Paired amphipathic helix protein Sin3a (Sin3a), Mus musculus (entries 1 to 161 of 323)

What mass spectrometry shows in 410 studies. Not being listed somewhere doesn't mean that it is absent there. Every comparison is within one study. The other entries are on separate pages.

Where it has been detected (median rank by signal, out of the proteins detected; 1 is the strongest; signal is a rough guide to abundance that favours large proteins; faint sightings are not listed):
Hepa 1-6 cells; #430 of 7800 (1 study)
activated CD4+ T cells; #400 of 4600 (2 studies, 320 to 480)
MIN6 cells; #550 of 8300 (1 study)
KP-1 cells; #360 of 3600 (1 study)
spinal cord macrophages; #730 of 8400 (1 study)
embryo head; #720 of 7400 (1 study)
colon epithelium (Mus musculus with Citrobacter rodentium); #710 of 6300 (1 study)
spleen B cells; #710 of 5900 (2 studies, 670 to 750)
naive CD4+ T cells; #570 of 3500 (4 studies, 180 to 1700)
lymph node T cells; #830 of 7000 (1 study)
T cells; #810 of 6100 (3 studies, 590 to 1900)
B cells; #810 of 6000 (3 studies, 510 to 2100)
spermatogonia; #870 of 5900 (2 studies, 820 to 910)
retinal progenitor cells; #780 of 4700 (1 study)
Th2 cells; #980 of 7200 (2 studies, 860 to 1100)
KPK cells; #720 of 3700 (1 study)
MH22a cells; #960 of 6300 (1 study)
gastruloids; #910 of 5000 (1 study)
anterior presomitic mesoderm; #1200 of 7500 (1 study)
ML-1 cells; #1100 of 7000 (1 study)
MII oocytes; #980 of 5200 (3 studies, 560 to 1100)
embryonic stem cells; #960 of 4900 (26 studies, middle half 820 to 1400)
activated B cells; #1200 of 7800 (2 studies)
blood progenitor cells; #1300 of 8300 (1 study)
bone marrow pro/pre-B cells; #920 of 4200 (1 study)
somites; #1300 of 7500 (1 study)
spermatocytes; #1200 of 7000 (1 study)
posterior presomitic mesoderm; #1300 of 7400 (1 study)
AML cells; #1200 of 5600 (1 study)
CD4+ T cells; #1300 of 6600 (8 studies, middle half 1000 to 1600)
pluripotent stem cells; #1300 of 7000 (1 study)
naive CD8+ T cells; #1100 of 4700 (2 studies, 1100 to 1200)
head; #1300 of 5800 (1 study)
bone marrow inflammatory monocytes; #1400 of 6700 (1 study)
cortical neurons (Mus musculus with West Nile virus); #1200 of 4800 (1 study)
cerebral microvessels; #850 of 2300 (1 study)
preMegE bone marrow progenitors; #1200 of 4200 (1 study)
peritoneal mast cells; #1200 of 4700 (1 study)
fetal liver HSPCs; #1100 of 3800 (1 study)
lineage-negative bone marrow cells; #1200 of 4000 (1 study)
glomeruli; #1800 of 9700 (1 study)
preCFU-E bone marrow progenitors; #1200 of 4400 (1 study)
NSC-34 cells; #1500 of 6300 (1 study)
cytotoxic T cells; #1500 of 6600 (5 studies, 1500 to 1800)
Neuro-2a cells; #1600 of 6900 (3 studies, 1500 to 2300)
glomerular endothelial cells; #1200 of 4000 (1 study)
embryo; #1400 of 5400 (2 studies, 1100 to 1700)
peritoneal exudate cells; #1300 of 4700 (1 study)
Th17 cells; #1300 of 4600 (2 studies, 650 to 2000)
RAW264.7 cells; #1400 of 5100 (4 studies, 700 to 2000)
marginal zone B cells; #1400 of 4900 (1 study)
splenic marginal zone B cells; #1400 of 4900 (1 study)
activated splenocytes; #1400 of 5000 (1 study)
B16-F10 cells; #1700 of 7400 (1 study)
CGR8 cells; #1600 of 6000 (1 study)
inhibitory forebrain neurons; #1300 of 3800 (1 study)
calvaria; #1400 of 4600 (1 study)
MutuDC cells; #1700 of 6400 (1 study)
thymus; #1800 of 7900 (2 studies, 1600 to 2000)
J774A.1 cells; #1600 of 5900 (1 study)
CD8+ T cells; #1700 of 6600 (13 studies, middle half 1200 to 2200)
T-cell blasts; #1400 of 4100 (1 study)
bone marrow neutrophils; #1400 of 4000 (3 studies, 1100 to 2000)
preosteoclasts; #1600 of 5600 (1 study)
forebrain; #1900 of 7600 (1 study)
neocortex; #1500 of 5100 (1 study)
spleen; #1800 of 6600 (11 studies, middle half 1500 to 2200)
blood myeloid cells; #1700 of 6000 (1 study)
BMA3.1A7 cells; #1600 of 5500 (1 study)
thoracic aorta; #2000 of 7900 (1 study)
liver sinusoidal endothelial cells; #1800 of 6500 (1 study)
late 1-cell embryo; #1600 of 5200 (2 studies, 1300 to 2000)
microglia; #1800 of 6100 (8 studies, middle half 1500 to 2000)
N9 microglia; #1800 of 6300 (1 study)
mesangial cells; #1300 of 3500 (1 study)
forebrain excitatory neurons; #1600 of 4700 (1 study)
induced regulatory T cells; #1400 of 3800 (1 study)
astrocytes; #1900 of 6200 (1 study)
bone marrow monocytes; #1500 of 4100 (1 study)
neural stem cells; #1500 of 4000 (3 studies, 1100 to 1900)
alveolar type 2 cells; #1500 of 3700 (1 study)
bone marrow; #1600 of 4400 (4 studies, 1300 to 3000)
natural killer cells; #1600 of 4600 (2 studies, 1100 to 2200)
Ba/F3 cells; #1700 of 4900 (3 studies, 1300 to 2000)
tail tendon; #1200 of 2300 (1 study)
Hoxb8 progenitor cells; #1700 of 4800 (1 study)
cancer-associated fibroblasts; #1800 of 5500 (1 study)
cortical projection neurons; #940 of 1400 (1 study)
lung fibroblasts; #2100 of 7100 (1 study)
fibroblasts; #2000 of 6400 (2 studies, 1800 to 2200)
leukemia stem cells; #2000 of 6100 (2 studies, 1500 to 2400)
γδT17 cells; #2000 of 6100 (1 study)
neural retina; #2000 of 6200 (2 studies, 1800 to 2200)
large intestine; #2200 of 7300 (1 study)
lung adenocarcinoma cells; #1900 of 5500 (1 study)
pancreatic epithelial cells; #1900 of 5400 (1 study)
LLC cells; #1900 of 5500 (1 study)
CLU177 cells; #1700 of 4100 (1 study)
synovial fluid cells; #1500 of 3100 (1 study)
metaphase II oocytes; #1100 of 1600 (1 study)
round spermatids; #2200 of 7000 (1 study)
Y1 cells; #1600 of 3400 (1 study)
immortalized macrophages; #1900 of 4900 (1 study)
lung neutrophils; #1700 of 4000 (2 studies)
retina; #1900 of 4800 (7 studies, 380 to 3100)
pre-B cells; #1500 of 3000 (2 studies, 1200 to 1800)
mast cells; #2200 of 6600 (1 study)
muscle satellite cells; #1400 of 2700 (1 study)
lung tumor; #1900 of 5000 (2 studies, 690 to 3200)
EpH4 cells; #1200 of 1800 (1 study)
colon epithelial cells; #1900 of 4700 (5 studies, 980 to 2100)
intestinal epithelial cells; #2400 of 7300 (1 study)
MEF cells; #2000 of 5100 (1 study)
liver endothelial cells; #1800 of 4100 (1 study)
dentate gyrus granule cell layer; #1700 of 3700 (1 study)
Hoxb8-FL cells; #1500 of 2600 (1 study)
immortalized bone marrow-derived macrophages; #2000 of 5100 (3 studies, 2000 to 2300)
hepatoma cells; #2700 of 8600 (1 study)
LM3 cells; #2200 of 5800 (1 study)
cortical neurons; #2200 of 5800 (6 studies, 1200 to 3300)
forearm bone; #2300 of 6400 (1 study)
bone marrow-derived macrophages; #2300 of 6200 (8 studies, middle half 1700 to 3100)
kidney glomerulus; #2800 of 8800 (1 study)
E0771 cells; #2300 of 6000 (1 study)
cortical thymic epithelial cells; #1600 of 2900 (1 study)
1-cell embryo; #1400 of 2000 (2 studies, 1000 to 1700)
pancreatic cancer organoids; #2200 of 5100 (1 study)
embryonic fibroblasts; #2400 of 6400 (18 studies, middle half 2100 to 2800)
hematopoietic progenitor cells; #2500 of 6600 (1 study)
blastocyst; #2100 of 4400 (3 studies, 1300 to 2500)
paw skin; #2600 of 6900 (2 studies, 2300 to 2900)
femur; #2500 of 6200 (1 study)
ileum; #2400 of 6100 (1 study)
macrophages; #2300 of 5500 (2 studies, 2000 to 2600)
testis; #2700 of 7200 (5 studies, 2200 to 4600)
mIMCD-3 cells; #2300 of 5100 (2 studies, 1900 to 2700)
gonadal adipose tissue; #2600 of 6400 (1 study)
distal colon; #2500 of 6000 (1 study)
pelvis; #2600 of 6100 (1 study)
heart left ventricle; #2400 of 5100 (1 study)
intestinal organoids; #2400 of 5300 (2 studies, 2000 to 2800)
primary myoblasts; #2300 of 5000 (2 studies, 1500 to 3100)
colon (Mus musculus with Citrobacter rodentium); #2300 of 4700 (1 study)
small intestine; #2600 of 6000 (2 studies, 2200 to 2900)
IMG microglial cells; #2900 of 7700 (2 studies, 2600 to 3200)
cortical GFP-negative cells; #2100 of 3900 (2 studies, 2000 to 2200)
podocytes; #2500 of 5500 (2 studies, 1700 to 3200)
Hoxb8-derived neutrophils; #2100 of 3900 (1 study)
C2C12 cells; #2600 of 6100 (2 studies, 2300 to 2900)
cortical astrocytes; #2700 of 6500 (1 study)
BV-2 cells; #2600 of 6200 (3 studies, 1400 to 4000)
proximal colon; #2600 of 5900 (1 study)
neuroblastoma tumor; #3100 of 8200 (2 studies, 2900 to 3200)
muscle stem cells; #2600 of 5900 (2 studies, 1800 to 3400)
splenic red pulp macrophages; #2700 of 6400 (1 study)
AML12 cells; #2200 of 4100 (3 studies, 1900 to 3400)
NIH-3T3 cells; #2500 of 5300 (6 studies, 2000 to 3300)
pancreatic cancer cells; #2900 of 7100 (1 study)
kidney; #2800 of 6300 (10 studies, middle half 2100 to 2900)
gonadal white adipocytes; #3100 of 7600 (1 study)
small cell lung cancer cells; #2700 of 5700 (1 study)